Title: SNZ1 – Pyridoxal 5'-phosphate synthase subunit SNZ1, Saccharomyces cerevisiae

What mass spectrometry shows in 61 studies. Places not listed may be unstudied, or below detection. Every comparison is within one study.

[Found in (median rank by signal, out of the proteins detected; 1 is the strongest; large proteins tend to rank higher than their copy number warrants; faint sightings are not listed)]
- cultured cells [no. 890 of 3300 (51 studies, middle half 490 to 1300)]
- colonies [no. 800 of 2500 (1 study)]
- meiotic cells [no. 1100 of 2600 (1 study)]

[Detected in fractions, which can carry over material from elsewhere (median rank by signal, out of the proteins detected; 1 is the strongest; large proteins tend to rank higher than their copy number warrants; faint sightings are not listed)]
- cultured cells, chromatin [no. 1300 of 4600 (1 study)]

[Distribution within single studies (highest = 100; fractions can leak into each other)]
- fractions of cultured cells: whole 100, crude membranes 21, carbonate-washed membranes 19, ER membranes, Rtn1 immunoisolation 18

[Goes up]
- whi2 deletion vs wild type, in Saccharomyces cerevisiae P1 strain colonies grown 4 days on GMA medium: 1.6x (n=3)
- psr1 psr2 double deletion vs wild type, in Saccharomyces cerevisiae P1 strain colonies grown 4 days on GMA medium: 2x (n=3)
- rpn4 deletion vs wild type, both untreated, in wild-type Saccharomyces cerevisiae cells grown in SCD medium: 15x (n=4)
- replicatively aged vs young cells, both in normal 2% dextrose, in whole-cell extracts of Saccharomyces cerevisiae cells sorted by replicative age: 61x (n=3)
- tryptophan-lacking vs tryptophan-containing medium, both in hydroxyurea, in ymr1∆ inp53∆ mutant Saccharomyces cerevisiae cells: 14x (n=3)
- rrp6 deletion vs wild type, both naive, in Saccharomyces cerevisiae BY4741 rrp6 deletion cells vs Saccharomyces cerevisiae BY4741 wild-type cells: 4.5x (n=4)
- PMR1 deletion vs wild type, in Saccharomyces cerevisiae cells grown on synthetic minimal glucose medium for 24 h: 1.4x (n=3)
- 48 h vs 24 h of growth, wild type, in Saccharomyces cerevisiae whole-cell lysates from liquid culture: 2.2x (n=4)
- 2 h glycerol at 37°C vs glucose, wild type, in Saccharomyces cerevisiae BY4741 cells: 2x (n=4)
- pho81 deletion vs wild type, both under phosphate starvation, in Saccharomyces cerevisiae W303-derived yeast cells: 9.9x (n=3)
- atg13 pho81 double deletion vs wild type, both under phosphate starvation, in Saccharomyces cerevisiae W303-derived yeast cells: 9.8x (n=3)
- desiccated and rehydrated soluble fraction vs total lysate, in clarified lysate of Saccharomyces cerevisiae BY4742 cells from log-phase culture: 2.1x (n=3)
- ethanol vs glucose as carbon source, wild type, in Saccharomyces cerevisiae cells: 26x (n=4)
- PSD1 overexpression import stress vs no stress, in whole-cell lysates of W303 yeast expressing V5-Pdr3: 1.5x (n=3)
- prior heat shock vs no heat shock, 1 h glucose starvation, in haploid Saccharomyces cerevisiae cells grown in SCD medium: 1.7x (n=4)
- prior heat shock vs no heat shock, 1 h glucose starvation with antimycin A, in haploid Saccharomyces cerevisiae cells grown in SCD medium: 2x (n=4)
- prior heat shock vs no heat shock, 20 h glucose starvation with antimycin A, in haploid Saccharomyces cerevisiae cells grown in SCD medium: 1.7x (n=4)

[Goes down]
- nitrogen limitation (C/N 30) vs carbon limitation, in Saccharomyces cerevisiae chemostat cultures at dilution rate 0.2 per hour: 9.1x (n=2)
- nitrogen limitation (C/N 50) vs carbon limitation, in Saccharomyces cerevisiae chemostat cultures at dilution rate 0.2 per hour: 7.4x (n=2)
- nitrogen limitation (C/N 115) vs carbon limitation, in Saccharomyces cerevisiae chemostat cultures at dilution rate 0.2 per hour: 4.9x (n=2)
- NatB catalytic subunit (naa20) knockout vs wild type, both in synthetic complete medium at 30 °C, in BY4741 yeast cells: 2.8x (n=4)
- NatA knockout vs wild type, both grown on glycerol, in BY4741 yeast cells: 4.9x (n=3)
- Zeocin vs untreated, in wild-type cells, in whole-cell extract of alpha-factor G1-arrested Saccharomyces cerevisiae cells: 1.3x (n=3)
- Zeocin vs untreated, in arp8 deletion cells, in whole-cell extract of alpha-factor G1-arrested Saccharomyces cerevisiae cells: 1.6x (n=3)
- 2 h recovery vs YPE growth, wild type, in Saccharomyces cerevisiae cells: 1.6x (n=3)
- atg13 deletion vs wild type, both under nitrogen starvation, in Saccharomyces cerevisiae W303-derived yeast cells: 3x (n=3)
- atg13 pho81 double deletion vs wild type, both under nitrogen starvation, in Saccharomyces cerevisiae W303-derived yeast cells: 2.8x (n=3)
- strain YSy764 vs wild-type BY4741, both in SC medium, in Saccharomyces cerevisiae cells: 4.5x (n=3)
- strain YSy764 vs wild-type BY4741, both in SCG medium, in Saccharomyces cerevisiae cells: 2.2x (n=3)

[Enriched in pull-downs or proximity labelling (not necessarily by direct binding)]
- Hsp78-GFP pull-down vs control pull-down, both in rho0 cells, in anti-GFP pull-downs from Saccharomyces cerevisiae rho0 cells lacking mitochondrial DNA grown in galactose medium: 3.3x (n=4)

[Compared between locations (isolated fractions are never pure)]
- Elo3-isolated ER membranes vs whole cell lysate, in Saccharomyces cerevisiae cells expressing Elo3 bait grown in SCD complete medium: 2.9x lower (n=3)
- Rtn1-isolated ER membranes vs whole cell lysate, in Saccharomyces cerevisiae cells expressing Rtn1 bait grown in SCD complete medium: 2.8x lower (n=3)